Homo sapiens GAREM1, GRB2-associated and regulator of MAPK protein 1

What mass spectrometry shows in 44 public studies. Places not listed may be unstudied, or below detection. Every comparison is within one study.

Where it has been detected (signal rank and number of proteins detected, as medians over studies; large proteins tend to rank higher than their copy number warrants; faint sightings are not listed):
cortical organoids: rank 3700 of 6100 (1 study)
pancreatic cancer cells: rank 3900 of 6300 (1 study)
iPSC-derived neurons: rank 4700 of 7500 (2 studies, 4500 to 4800)
SH-SY5Y cells: rank 4800 of 7500 (3 studies, 3800 to 6400)
HCT116 cells: rank 5800 of 11000 (1 study)
hippocampal graft (Homo sapiens with Mus musculus): rank 5200 of 7600 (1 study)
A549 cells: rank 5200 of 7600 (2 studies, 4900 to 5600)
prefrontal cortex: rank 5700 of 8500 (1 study)
NCI-H660 cells: rank 6200 of 9500 (1 study)
HEK293 cells: rank 6400 of 9200 (3 studies, 4000 to 6900)
SK-MEL-28 cells: rank 7200 of 11000 (1 study)
MDA-MB-468 cells: rank 7300 of 11000 (1 study)

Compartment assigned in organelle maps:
cytosol: NCI-H2009 cells, NCI-H727 cells, HEK293 cells

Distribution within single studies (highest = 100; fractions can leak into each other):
HCC70 cells 100, HCC1954 cells 72, MCF7 cells 57, SK-BR-3 cells 54, down to BT-549 cells 24
HAL-01 cells 100, P30-OHKUBO cells 73, LC4-1 cells 40, HPB-ALL cells 32, down to ALL-PO cells 6

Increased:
ITM2B knockdown vs control, in migrasomes purified from human 786-O renal carcinoma cells: 1.6-fold (n=3)
gefitinib (48 h) vs untreated, both with control siRNA, in human A431 epidermoid carcinoma cells: 1.3-fold (n=3)
cortical organoids (IDMA medium) vs undifferentiated iPSCs, in 10-week cortical organoids differentiated from human induced pluripotent stem cells vs human induced pluripotent stem cells (UCLiOO017-A-1 line): quantified only in IDMA organoid (n=3)
cortical organoids (BrainPhys medium) vs undifferentiated iPSCs, in 10-week cortical organoids differentiated from human induced pluripotent stem cells vs human induced pluripotent stem cells (UCLiOO017-A-1 line): quantified only in BrainPhys organoid (n=3)
gefitinib-resistant HCC827/GR vs parental HCC827, in human HCC827 lung adenocarcinoma cells: quantified only in GR resistant (n=3)
chronic heat stress 39 °C for 4 days vs 37 °C, Hsp90α knockout, in human HEK293T cells: 1.6-fold (n=3)
DMAG-17 (3 days) vs untreated, in proliferative early-passage human IMR90 lung fibroblasts: 2.1-fold (n=3)
Ngn2-induced neurons (18 days) vs hiPSCs, in human hiPSC-derived Ngn2-induced neurons vs human hiPSCs: 10-fold (n=2)
day 60 vs day 5 of maturation, cTnC D65A mutant, in human iPSC-derived cardiomyocytes: quantified only in D65A day 60 flat (n=3)
day 7 of neuronal differentiation vs undifferentiated iPSCs, in human KOLF2.1J iPSCs differentiated into neurons in culture: 2.3-fold (n=5)
day 10 of neuronal differentiation vs undifferentiated iPSCs, in human KOLF2.1J iPSCs differentiated into neurons in culture: 3-fold (n=5)
day 14 of neuronal differentiation vs undifferentiated iPSCs, in human KOLF2.1J iPSCs differentiated into neurons in culture: 4.2-fold (n=5)
day 21 of neuronal differentiation vs undifferentiated iPSCs, in human KOLF2.1J iPSCs differentiated into neurons in culture: 6.1-fold (n=5)
day 28 of neuronal differentiation vs undifferentiated iPSCs, in human KOLF2.1J iPSCs differentiated into neurons in culture: 5.6-fold (n=5)
compound T (48 h) vs DMSO, in human PC3 cells: 2.4-fold (n=3)
retinoic acid then retinoic acid plus TPA in 10% FBS for 6 days vs undifferentiated, in human SH-SY5Y neuroblastoma cells: 2.6-fold (n=3)
day 60 vs day 40, in intact dorsal forebrain-enriched telencephalic organoids grown from human H9 embryonic stem cells: 1.4-fold (n=3)
day 90 vs day 60, in intact dorsal forebrain-enriched telencephalic organoids grown from human H9 embryonic stem cells: 1.4-fold (n=3)
heat-inactivated MVA (12 h) vs mock-infected (12 h), in PMA-differentiated human THP-1 macrophages: 2.2-fold (n=2)

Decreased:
FBL knockdown vs scrambled control, 96 h, in cultured human cells: 1.4-fold (n=3)
MG132 vs DMSO in cysteine-free medium, in human HEK293T cells: 1.8-fold (n=4)
iPSC 201B7 vs parental dermal fibroblasts, in human induced pluripotent stem cells 201B7 vs human dermal fibroblasts HDF1388 in culture: quantified only in Fibroblasts (n=3)
large cell carcinoma vs adenocarcinoma, in early-stage non-small cell lung cancer tumours: 1.3-fold (n=22)
100 nM crenolanib vs DMSO control, in extracellular vesicles secreted by human MOLM-14 acute myeloid leukemia cells: 1.8-fold (n=3)
10 nM crenolanib plus 50 nM HPI-1 vs DMSO control, in extracellular vesicles secreted by human MOLM-14 acute myeloid leukemia cells: 1.6-fold (n=3)
differentiated vs undifferentiated, wild type, in human SH-SY5Y neuroblastoma cells: quantified only in Undiff WT (n=3)
heterozygous USP7 knockout vs wild type, undifferentiated, in human SH-SY5Y neuroblastoma cells: 3.3-fold (n=3)
retinoic acid in 10% FBS for 6 days vs undifferentiated, in human SH-SY5Y neuroblastoma cells: 1.7-fold (n=3)
retinoic acid in 3% FBS for 6 days vs undifferentiated, in human SH-SY5Y neuroblastoma cells: 2.3-fold (n=3)
TBXT-inhibiting DARPin D4 vs control DARPin E3_5, both with non-targeting sgRNA, in human UM-Chor1 chordoma cells expressing Cas9: 2.9-fold (n=3)

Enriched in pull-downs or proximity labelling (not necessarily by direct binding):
wild-type ZFP36L1-APEX2 pull-down vs GFP-APEX2 control, in streptavidin pull-downs of APEX2-labelled proteins from human HEK293T cells expressing APEX2 fusion constructs: 2.1-fold (n=3)

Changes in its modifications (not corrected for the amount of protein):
S356 phosphorylation (Q9H706): differentiated adipocytes (solvent) vs preadipocytes, in differentiated human SGBS adipocytes at day 12 vs human SGBS preadipocytes: 2.6-fold higher (n=4)
S546 phosphorylation (Q9H706): 10% serum (10 min) vs untreated, in human ML-1 cells: 3.7-fold lower (n=4)
S563 phosphorylation (Q9H706): cisplatin for 24 h vs untreated, V5-CT45 cells, in human OVCAR5 ovarian cancer cells: 1.6-fold higher (n=4)
S625 phosphorylation (Q9H706): 10% serum (10 min) vs untreated, in human cardiac myocytes (HCM) in culture: 2.9-fold higher (n=4)
S759 phosphorylation (Q9H706): MRTX1257 (72 h) vs DMSO, in human NCI-H358 lung cancer cells: 1.4-fold higher (n=4)
S759 phosphorylation (Q9H706): 2 µM rosiglitazone vs solvent control, in differentiated human SGBS adipocytes at day 12: quantified only in rosiglitazone (n=4)
S780 phosphorylation (Q9H706): 10% serum (10 min) vs untreated, in human cardiac myocytes (HCM) in culture: 5.7-fold higher (n=4)
Y453 phosphorylation (Q9H706): 30 min anti-IgM stimulation vs unstimulated, both with DMSO solvent, in human BL-2 Burkitt lymphoma cells: 2.4-fold higher (n=2)
Y453 phosphorylation (Q9H706): 10% serum (10 min) vs untreated, in human HaCaT cells: 2.6-fold higher (n=4)
Y453 tyrosine phosphorylation (Q9H706): CSK inhibitor (15 min) vs DMSO, in human HBL1 B-cell lymphoma cells: 4.1-fold higher (n=3)
Y453 phosphorylation (Q9H706): regorafenib, erlotinib and GDC-0994 combination vs vehicle, in human LS174T colorectal carcinoma cells: 8.1-fold lower (n=2)
Y453 phosphotyrosine (Q9H706): ETC-159 (56 h) vs vehicle, in orthotopic xenograft tumours of human HPAF-II pancreatic cancer cells in NSG mice: 2.9-fold higher (n=5)
Y74 tyrosine phosphorylation (Q9H706): CSK inhibitor (15 min) vs DMSO, in human HBL1 B-cell lymphoma cells: 4.1-fold higher (n=3)
Y74 tyrosine phosphorylation (Q9H706): CSK inhibitor (120 min) vs DMSO, in human HBL1 B-cell lymphoma cells: 1.5-fold higher (n=3)